# Plasma alpha-L-fucosidase (FUCA2) in Homo sapiens (entries 1 to 204 of 613)

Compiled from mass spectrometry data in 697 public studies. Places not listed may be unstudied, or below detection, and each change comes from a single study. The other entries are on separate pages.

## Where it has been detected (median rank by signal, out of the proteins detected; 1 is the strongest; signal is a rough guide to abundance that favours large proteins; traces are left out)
cervical squamous cell carcinoma cells — #440 of 6300 (1 study)
iPSC-derived microglia — #560 of 4800 (4 studies, 250 to 1100)
vitreous humor — #270 of 650 (2 studies, 210 to 330)
feces — #260 of 610 (1 study)
renal proximal tubular epithelial cells (Homo sapiens with BK polyomavirus) — #1000 of 7500 (1 study)
renal proximal tubular epithelial cells — #1000 of 7500 (1 study)
cerebrospinal fluid — #340 of 820 (22 studies, middle half 290 to 400)
seminal plasma — #330 of 780 (1 study)
aqueous humor — #370 of 940 (4 studies, 320 to 400)
kidney tubular epithelial cells — #1200 of 9200 (1 study)
astrocytes — #980 of 5600 (1 study)
MCF7 and T47D cells — #1200 of 7400 (1 study)
microglia — #1200 of 7200 (1 study)
blood serum — #300 of 450 (1 study)
semen — #510 of 1300 (2 studies, 340 to 680)
blood plasma — #410 of 780 (4 studies, 270 to 580)
iPSC-derived macrophages — #1000 of 4500 (4 studies, 840 to 1300)
DKFZ-BT66 cells — #1100 of 5700 (1 study)
DAOY cells — #1300 of 7000 (1 study)
hepatocyte spheroids — #860 of 3100 (1 study)
mesangial cells — #1400 of 6800 (1 study)
3D intestinal model — #540 of 1100 (1 study)
SaOS-2 cells — #1200 of 5400 (2 studies, 530 to 1900)
differentiated neurons — #950 of 3200 (1 study)
iPSC-derived retinal pigment epithelium — #1500 of 7600 (1 study)
astrocytes (Homo sapiens with Human immunodeficiency virus 1 with Severe acute respiratory syndrome coronavirus 2) — #1300 of 5600 (1 study)
pancreatic duct-like organoids — #1200 of 5200 (2 studies, 870 to 1600)
jejunal enteroids — #1400 of 6700 (1 study)
astrocytes (Homo sapiens with Severe acute respiratory syndrome coronavirus 2) — #1300 of 5600 (1 study)
BT-474 cells — #1300 of 5800 (4 studies, 390 to 5100)
urine — #810 of 2100 (6 studies, 360 to 940)
BJ fibroblasts — #910 of 2500 (1 study)
adipose tissue mast cells — #1000 of 3000 (1 study)
bronchoalveolar lavage fluid — #830 of 2000 (1 study)
colorectal cancer organoids — #1500 of 6200 (3 studies, 1200 to 2300)
synovial fibroblasts — #1500 of 6000 (1 study)
blastocyst — #1400 of 5800 (1 study)
induced hepatocytes — #1500 of 5900 (1 study)
LS180 cells — #2000 of 11000 (1 study)
LNCaP AI cells — #1600 of 6700 (1 study)
C3A cells — #1200 of 3400 (1 study)
enteroids — #1600 of 6300 (1 study)
tear fluid — #1000 of 2700 (4 studies, 630 to 1400)
choroid plexus organoids — #1600 of 6300 (1 study)
cholangiocytes — #1800 of 7500 (1 study)
HepaRG cells — #1000 of 2300 (2 studies, 830 to 1200)
melanoma — #1800 of 7400 (2 studies, 1100 to 2400)
mammary epithelial and breast cancer cell lines — #1400 of 4300 (1 study)
synovial membrane — #1700 of 7000 (1 study)
amniotic fluid — #880 of 1700 (2 studies, 590 to 1200)
blood outgrowth endothelial cells — #1900 of 8300 (1 study)
nasal secretions — #790 of 1400 (1 study)
iPSC-derived astrocytes — #1700 of 6800 (4 studies, 1100 to 3500)
proximal tubular epithelial cells — #1700 of 6400 (1 study)
cancer cell lines — #1700 of 6600 (1 study)
pancreatic β-like cell spheroids — #1000 of 2400 (1 study)
iPSC-derived midbrain dopaminergic neurons — #1800 of 6800 (2 studies, 1100 to 2500)
hepatocyte-like cells — #1200 of 3300 (1 study)
H441 cells — #1900 of 7600 (3 studies, 1700 to 2400)
KM12C cells — #1800 of 6800 (1 study)
germinal vesicle oocytes — #1800 of 6000 (1 study)
KM12SM cells — #1900 of 6700 (1 study)
retinal pigment epithelium — #1900 of 7100 (1 study)
SW1463 cells — #2100 of 8600 (1 study)
giant cell tumor of bone cells — #1900 of 7000 (1 study)
bone marrow stromal stem cells — #1400 of 3700 (1 study)
bone marrow plasma cells — #1800 of 5900 (1 study)
Hs 578T cells — #1800 of 5500 (1 study)
bone marrow mesenchymal stromal cells — #1700 of 4800 (2 studies, 890 to 2400)
neutrophils — #1500 of 3900 (2 studies, 770 to 2200)
2-cell embryo — #1900 of 6100 (1 study)
LS1034 cells — #2100 of 7900 (1 study)
GP2d cells — #1900 of 6200 (1 study)
ARPE-19 cells — #2000 of 6600 (2 studies, 1800 to 2200)
monocyte-derived macrophages — #1800 of 5700 (6 studies, 960 to 2600)
intestinal epithelial cell monolayers — #1800 of 5500 (1 study)
podocytes — #1300 of 2700 (2 studies, 920 to 1600)
SK-BR-3 cells — #1900 of 5600 (1 study)
A431 cells — #2200 of 8000 (2 studies, 2200 to 2300)
placenta barrier model — #2100 of 7000 (1 study)
kidney organoids — #1600 of 3800 (2 studies, 1400 to 1700)
SNU-C5 cells (Homo sapiens with Escherichia coli) — #2400 of 9100 (1 study)
T47D cells — #1800 of 4800 (7 studies, 1200 to 3400)
BT-549 cells — #2100 of 7000 (3 studies, 1500 to 4600)
prostate cancer organoids — #2100 of 7100 (1 study)
macrophages — #1600 of 3600 (2 studies, 950 to 2200)
cardiac endothelial cells — #2400 of 8400 (1 study)
mammary xenograft tumor (Homo sapiens with Mus musculus) — #2400 of 8100 (1 study)
QH cells — #1600 of 3500 (1 study)
cardiac microtissue — #1500 of 3300 (1 study)
SNU-C5 cells — #2400 of 8000 (1 study)
DLD-1 cells — #1900 of 5200 (6 studies, 1000 to 2800)
MM6 cells — #2100 of 5900 (1 study)
MCF7 cells — #2200 of 6400 (18 studies, middle half 1600 to 2500)
VCaP cells — #2200 of 6300 (2 studies, 1700 to 2600)
skin mast cells — #1500 of 2900 (1 study)
Ishikawa cells — #2300 of 6800 (1 study)
surgical drain fluid — #1100 of 1700 (1 study)
liver endothelial cells — #2600 of 8400 (1 study)
pericytes — #2300 of 6500 (1 study)
fibroblastic foci — #1500 of 2700 (1 study)
osteoblasts — #2400 of 7100 (1 study)
thyroid — #1300 of 2200 (1 study)
valve interstitial cells — #2500 of 7600 (1 study)
diffuse intrinsic pontine glioma cells — #1800 of 4100 (1 study)
MEL202 R625G-DEG cells — #2500 of 7900 (1 study)
cancer-associated fibroblasts — #2300 of 6400 (1 study)
Flp-In T-REx 293 cells — #2600 of 8300 (1 study)
pancreatic cancer cell lines — #1700 of 3500 (1 study)
kidney tubulointerstitium — #2400 of 6800 (1 study)
MDA-MB-231-LM2 cells — #2100 of 5600 (1 study)
bile — #1300 of 2000 (2 studies, 1200 to 1400)
3D bone model — #1700 of 3300 (1 study)
midbrain organoids — #2300 of 6300 (1 study)
SW480 cells — #2400 of 6900 (7 studies, 1200 to 3300)
HFFF2 cells — #2400 of 6700 (1 study)
rectal cancer — #1800 of 4000 (1 study)
blood neutrophils — #1800 of 3800 (7 studies, 1400 to 2600)
nasal epithelium ALI culture — #1900 of 4300 (1 study)
MDA-MB-415 cells — #1900 of 4000 (1 study)
pleura — #2200 of 5500 (1 study)
carotid atherosclerotic plaque — #1900 of 4400 (1 study)
articular chondrocytes — #2500 of 7200 (1 study)
MRC-5 cells — #2300 of 5900 (1 study)
DKFZ-BT40 cells — #2200 of 5600 (1 study)
nasal epithelium ALI culture (Homo sapiens with Severe acute respiratory syndrome coronavirus 2) — #2000 of 4300 (1 study)
hTERT RPE-1 cells — #2600 of 7100 (3 studies, 1600 to 3500)
intestinal organoid monolayers (Homo sapiens with microbial community) — #2400 of 6300 (1 study)
MEG-01 cells — #2600 of 7300 (2 studies, 860 to 4300)
HepG2 cells — #2500 of 7000 (16 studies, middle half 2000 to 3000)
iPSC-derived endothelial cells — #2500 of 6700 (1 study)
CD34+ bone marrow cells — #2000 of 4100 (1 study)
patient-derived tumoroids — #2500 of 6600 (1 study)
ML-2 cells — #2300 of 5800 (1 study)
Calu-3 cells — #2600 of 7400 (2 studies, 2200 to 3100)
prostate tumor orthograft (Homo sapiens with Mus musculus) — #1600 of 2700 (1 study)
limbal epithelial stem cells — #2000 of 4100 (1 study)
lung — #3100 of 9800 (2 studies, 2600 to 3500)
SK-MEL-28 cells — #3200 of 11000 (1 study)
colon cancer cells — #2500 of 6100 (1 study)
breast tumor — #2600 of 6700 (1 study)
low-density neutrophils — #1800 of 3100 (1 study)
iPSC-derived neural cells — #2900 of 8300 (1 study)
mesenchymal stem cells — #1800 of 3300 (1 study)
lung endothelial cells — #2900 of 8500 (1 study)
Huh7 cells (Homo sapiens with SARS coronavirus) — #2600 of 6500 (1 study)
coronary artery smooth muscle cells — #1900 of 3600 (2 studies, 1400 to 2400)
skin — #1800 of 3200 (2 studies, 600 to 3000)
colorectal tumor — #3200 of 10000 (1 study)
skin-derived mast cells — #2000 of 4100 (1 study)
SW620 cells — #2600 of 6800 (3 studies, 2100 to 4000)
LNCaP cells — #2600 of 6600 (3 studies, 1900 to 6000)
Hep3B2.1-7 cells — #2600 of 6600 (1 study)
low-grade serous ovarian carcinoma cell lines — #2400 of 5500 (1 study)
fibroblasts (Homo sapiens with Human betaherpesvirus 5) — #2700 of 6900 (1 study)
iPSC-derived dopaminergic neurons — #3000 of 8800 (1 study)
thyroid gland — #2000 of 4000 (1 study)
dermal fibroblasts — #2300 of 5000 (5 studies, 1600 to 3400)
WM239A cells — #2800 of 7200 (1 study)
OMM2.3 cells — #1900 of 3300 (1 study)
adrenal gland — #2600 of 6300 (3 studies, 1900 to 3700)
HFFF2 cells (Homo sapiens with Human betaherpesvirus 5) — #2700 of 6800 (1 study)
metastatic pancreatic ductal adenocarcinoma tumor — #2700 of 7000 (1 study)
Caco-2 cells — #2700 of 6800 (3 studies, 2700 to 2900)
endometrium — #2100 of 4000 (1 study)
Mono-Mac-6 cells — #2600 of 6000 (1 study)
pancreatic neuroendocrine neoplasm — #2800 of 7000 (1 study)
MDA-MB-231 cells — #2700 of 6600 (9 studies, middle half 2000 to 3800)
uterine fluid — #1600 of 2400 (1 study)
embryoid bodies — #3300 of 9500 (1 study)
head and neck squamous cell carcinoma tumor — #3200 of 9200 (1 study)
pancreatic tumor — #3000 of 8200 (2 studies, 2700 to 3400)
IGROV1 cells — #2400 of 5200 (1 study)
myospheres — #1700 of 2500 (1 study)
aortic endothelial cells — #3100 of 8600 (1 study)
urothelial tumoroids — #2100 of 3800 (1 study)
HEK293 cells — #2900 of 7100 (26 studies, middle half 2300 to 4200)
KM12L4a cells — #2500 of 5600 (1 study)
HCT-15 cells — #2600 of 5900 (2 studies, 2400 to 2800)
MRC-5 cells (Homo sapiens with Simian adenovirus Y25 with Severe acute respiratory syndrome coronavirus 2) — #2600 of 5900 (1 study)
neuroepithelial stem cells — #1900 of 3200 (1 study)
ovarian carcinoma — #2300 of 4400 (1 study)
NCI-H1568 cells — #2900 of 7200 (1 study)
SU.86.86 cells — #3000 of 7900 (1 study)
kidney — #2200 of 4200 (4 studies, 1400 to 2900)
osteosarcoma cells — #2900 of 7100 (1 study)
U937 cells — #2600 of 5800 (5 studies, 1700 to 3000)
Calu-3 cells (Homo sapiens with Severe acute respiratory syndrome coronavirus 2) — #3000 of 7400 (4 studies, 2500 to 3500)
UM-UC-3 cells — #2500 of 5200 (1 study)
circulating osteoprogenitor cells — #1800 of 2900 (1 study)
iPSC-derived myoblasts — #2600 of 5700 (1 study)
BT-20 cells — #2700 of 6000 (2 studies, 2700 to 2800)
pericytes (Homo sapiens with Human immunodeficiency virus 1 with Severe acute respiratory syndrome coronavirus 2) — #2800 of 6500 (1 study)
skeletal muscle myotubes — #2000 of 3300 (1 study)
prostate cancer cells — #3200 of 8400 (2 studies, 3100 to 3300)
glioblastoma stem cells — #1900 of 2900 (2 studies, 1600 to 2200)
endothelial colony forming cells — #3200 of 8300 (1 study)
CaOV3 cells — #2500 of 5000 (1 study)
kidney endothelial cells — #3300 of 8500 (1 study)
myocardium — #2700 of 6000 (1 study)
Caco-2 cells (Homo sapiens with Severe acute respiratory syndrome coronavirus 2) — #2800 of 6300 (2 studies, 2600 to 3000)
pericytes (Homo sapiens with Severe acute respiratory syndrome coronavirus 2) — #2800 of 6500 (1 study)
HPAC cells — #2800 of 6100 (1 study)
OE33 cells — #2600 of 5500 (1 study)